## OsJ_35408 protein-synthesizing GTPase, Oryza sativa

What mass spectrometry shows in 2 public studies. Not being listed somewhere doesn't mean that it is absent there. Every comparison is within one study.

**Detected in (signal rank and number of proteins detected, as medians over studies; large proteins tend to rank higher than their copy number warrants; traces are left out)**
cultured cells	#400 of 1900 (1 study)
seed	#3000 of 6000 (1 study)
leaf	#3800 of 7800 (1 study)